Mouse amniotic fluid proteins at embryonic day 15 compared with day 13

Amniotic fluid was collected from mouse fetuses at embryonic days 13 and 15 and compared. In this interval the fetal skin begins to stratify and fetal tissues increasingly release proteins into the fluid. The study examined how the capacity of amniotic fluid to stimulate keratinocyte differentiation changes with fetal stage.

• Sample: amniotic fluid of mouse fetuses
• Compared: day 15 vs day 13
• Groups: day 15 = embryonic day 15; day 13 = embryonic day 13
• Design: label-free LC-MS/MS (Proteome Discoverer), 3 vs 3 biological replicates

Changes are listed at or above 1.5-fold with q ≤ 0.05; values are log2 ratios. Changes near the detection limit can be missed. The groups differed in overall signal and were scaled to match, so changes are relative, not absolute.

Of 417 proteins tested, 60 were higher and 62 lower in “day 15” than in “day 13”.

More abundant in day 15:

| Gene name | Protein name | Log2 fold change |
| --- | --- | --- |
| Fgfbp1 | Fibroblast growth factor-binding protein 1 | +5.4 |
| Lypd3 | Ly6/PLAUR domain-containing protein 3 | +3.1 |
| Hgfac | Hepatocyte growth factor activator serine protease | +3.1 |
| Itih3 | Inter-alpha-trypsin inhibitor heavy chain H3 | +2.8 |
| C8b | Complement component C8 beta chain | +2.7 |
| Col11a2 | Collagen alpha-2(XI) chain | +2.6 |
| Ccn3 | CCN family member 3 | +2.6 |
| P01644 | Ig kappa chain V-V region HP R16.7 | +2.5 |
| Coch | Cochlin | +2.4 |
| Htra1 | Serine protease HTRA1 | +2.2 |
| Tagln | Transgelin | +2.2 |
| S100a6 | Protein S100-A6 | +2.2 |
| Pnliprp1 | Inactive pancreatic lipase-related protein 1 | +2.2 |
| Lcp1 | Plastin-2 | +2.1 |
| Pzp | Pregnancy zone protein | +2.1 |
| Msln | Mesothelin | +2.1 |
| Lama5 | Laminin subunit alpha-5 | +2.0 |
| Col6a2 | Collagen alpha-2(VI) chain | +2.0 |
| P03987 | Ig gamma-3 chain C region | +1.8 |
| Npl | N-acetylneuraminate lyase | +1.7 |
| C4b | Complement C4-B | +1.7 |
| Cd5l | CD5 antigen-like | +1.7 |
| Mdk | Midkine | +1.5 |
| Itih4 | Inter alpha-trypsin inhibitor, heavy chain 4 | +1.5 |
| Ggh | Gamma-glutamyl hydrolase | +1.5 |
| Serpina6 | Corticosteroid-binding globulin | +1.3 |
| Ahsg | Alpha-2-HS-glycoprotein | +1.3 |
| F12 | Coagulation factor XII | +1.3 |
| Spon1 | Spondin-1 | +1.2 |
| Lgmn | Legumain | +1.2 |
| Igkc | Immunoglobulin kappa constant | +1.2 |
| Ezr | Ezrin | +1.2 |
| Gpc3 | Glypican-3 | +1.1 |
| Fcn1 | Ficolin-1 | +1.1 |
| Gpc4 | Glypican-4 | +1.1 |
| Itih1 | Inter-alpha-trypsin inhibitor heavy chain H1 | +1.0 |
| Gnas | Neuroendocrine secretory protein 55 | +1.0 |
| Apoh | Beta-2-glycoprotein 1 | +1.0 |
| Cp | Ceruloplasmin | +1.0 |
| Slc38a10 | Solute carrier family 38 member 10 | +0.9 |
| Afm | Afamin | +0.9 |
| Serpinc1 | Antithrombin-III | +0.9 |
| Ogn | Mimecan | +0.9 |
| Sparc | SPARC | +0.9 |
| Itih2 | Inter-alpha-trypsin inhibitor heavy chain H2 | +0.9 |
| Lyz2 | Lysozyme C-2 | +0.9 |
| Pkm | Pyruvate kinase PKM | +0.8 |
| Eno1 | Alpha-enolase | +0.8 |
| Dsc2 | Desmocollin-2 | +0.8 |
| Lifr | Leukemia inhibitory factor receptor | +0.8 |
| Tac3 | Tachykinin-3 | +0.8 |
| Alb | Albumin | +0.8 |
| Col12a1 | Collagen alpha-1(XII) chain | +0.8 |
| Serping1 | Plasma protease C1 inhibitor | +0.8 |
| Eln | Elastin | +0.7 |
| C3 | Complement C3 | +0.7 |
| Agt | Angiotensinogen | +0.7 |
| Wfdc2 | WAP four-disulfide core domain protein 2 | +0.7 |

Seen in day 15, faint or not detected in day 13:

| Gene | Name | Replicates detected |
| --- | --- | --- |
| Serpinb11 | Serpin B11 | 3/3 |
| Cpa1 | Carboxypeptidase A1 | 3/3 |

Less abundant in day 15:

| Gene | Description | Log2 fold change |
| --- | --- | --- |
| Plod2 | Procollagen-lysine,2-oxoglutarate 5-dioxygenase 2 | -3.0 |
| Islr | Immunoglobulin superfamily containing leucine-rich repeat protein | -3.0 |
| Fras1 | Extracellular matrix organizing protein FRAS1 | -2.9 |
| Efnb2 | Ephrin-B2 | -2.2 |
| Efemp2 | EGF-containing fibulin-like extracellular matrix protein 2 | -2.0 |
| Hapln1 | Hyaluronan and proteoglycan link protein 1 | -1.9 |
| Spp2 | Secreted phosphoprotein 24 | -1.8 |
| Ccn4 | CCN family member 4 | -1.7 |
| A2ml1 | Alpha-2-macroglobulin-like protein 1 | -1.7 |
| Loxl1 | Lysyl oxidase homolog 1 | -1.6 |
| Tcn2 | Transcobalamin-2 | -1.6 |
| Mfap2 | Microfibrillar-associated protein 2 | -1.5 |
| Mmrn2 | Multimerin-2 | -1.4 |
| Dcn | Decorin | -1.4 |
| Bmp1 | Bone morphogenetic protein 1 | -1.4 |
| Man2a1 | Alpha-mannosidase 2 | -1.4 |
| Olfml2b | Olfactomedin-like protein 2B | -1.4 |
| Svep1 | Sushi, von Willebrand factor type A, EGF and pentraxin domain-containing protein 1 | -1.4 |
| Csf1 | Macrophage colony-stimulating factor 1 | -1.3 |
| Vcan | Versican core protein | -1.3 |
| Minpp1 | Multiple inositol polyphosphate phosphatase 1 | -1.3 |
| Tie1 | Tyrosine-protein kinase receptor Tie-1 | -1.2 |
| Vim | Vimentin | -1.2 |
| Atf6b | Cyclic AMP-dependent transcription factor ATF-6 beta | -1.2 |
| Oaf | Out at first protein homolog | -1.2 |
| Igfbpl1 | Insulin-like growth factor-binding protein-like 1 | -1.1 |
| Nrp2 | Neuropilin-2 | -1.1 |
| Gdi2 | Rab GDP dissociation inhibitor beta | -1.1 |
| Pcdh18 | Protocadherin 18 | -1.1 |
| Apob | Apolipoprotein B-100 | -1.0 |
| Fxyd2 | Sodium/potassium-transporting ATPase subunit gamma | -1.0 |
| Psap | Prosaposin | -1.0 |
| Ifnar2 | Interferon alpha/beta receptor 2 | -1.0 |
| Postn | Periostin | -1.0 |
| Ccn2 | CCN family member 2 | -1.0 |
| Matn4 | Matrilin-4 | -1.0 |
| Pcsk1n | ProSAAS | -0.9 |
| Gpx3 | Glutathione peroxidase 3 | -0.9 |
| Thbs1 | Thrombospondin-1 | -0.9 |
| Fstl1 | Follistatin-related protein 1 | -0.9 |
| Igfbp4 | Insulin-like growth factor-binding protein 4 | -0.9 |
| B4galt1 | Beta-1,4-galactosyltransferase 1 | -0.9 |
| Sparcl1 | SPARC-like protein 1 | -0.9 |
| Apoa2 | Apolipoprotein A-II | -0.9 |
| Ighg1 | Ig gamma-1 chain C region, membrane-bound form | -0.9 |
| Fbn2 | Fibrillin-2 | -0.8 |
| Adamts1 | A disintegrin and metalloproteinase with thrombospondin motifs 1 | -0.8 |
| Cdh2 | Cadherin-2 | -0.8 |
| Selenop | Selenoprotein P | -0.8 |
| Vasn | Vasorin | -0.8 |
| Cd248 | Endosialin | -0.7 |
| Clstn1 | Calsyntenin-1 | -0.7 |
| Cst3 | Cystatin-C | -0.7 |
| Col3a1 | Collagen alpha-1(III) chain | -0.6 |
| Agrn | Agrin | -0.6 |
| Pltp | Phospholipid transfer protein | -0.6 |
| Ppic | Peptidyl-prolyl cis-trans isomerase C | -0.6 |
| Dag1 | Dystroglycan 1 | -0.6 |
| Habp2 | Factor VII-activating protease | -0.6 |
| Fn1 | Fibronectin | -0.6 |
| Lum | Lumican | -0.6 |

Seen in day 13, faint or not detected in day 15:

| Symbol | Description | Replicates detected |
| --- | --- | --- |
| Scg5 | Neuroendocrine protein 7B2 | 3/3 |

Fibroblast growth factor-binding protein 1 shows the largest increase, and several plasma proteins such as inter-alpha-trypsin inhibitor chains, complement C8 beta, fetuin-A and corticosteroid-binding globulin also rise. Many matrix-building and remodelling proteins fall, including Plod2, Fras1, lysyl oxidase-like 1, Hapln1, versican and decorin. Pancreatic carboxypeptidase A1 was detected at day 15 but not at day 13.